Title: Early serum anionic metabolites in asymptomatic SARS-CoV-2 infection versus RT-PCR-negative patients

Serum was drawn within five days of disease onset from people infected with SARS-CoV-2 who never developed symptoms. It was compared with serum from hospital patients who tested RT-PCR negative. Charged water-soluble metabolites were measured by ion chromatography with high-resolution mass spectrometry.

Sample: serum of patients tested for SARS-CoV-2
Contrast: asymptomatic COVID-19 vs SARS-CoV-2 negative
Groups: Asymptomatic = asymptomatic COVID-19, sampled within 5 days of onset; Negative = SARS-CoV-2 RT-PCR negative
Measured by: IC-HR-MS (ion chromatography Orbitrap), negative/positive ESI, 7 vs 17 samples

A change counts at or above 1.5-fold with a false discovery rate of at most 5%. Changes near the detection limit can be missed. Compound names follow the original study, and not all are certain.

Of 186 compounds compared, none was higher and 1 lower in “Asymptomatic” than in “Negative”.

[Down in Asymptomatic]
gamma-Glutamylglutamic acid  2.7x, 7/7 agree

Gamma-glutamylglutamic acid was lower in infected people. It is one of the gamma-glutamyl dipeptides formed when gamma-glutamyl transferase breaks down glutathione. The asymptomatic group was small, which limits how subtle a difference could be detected.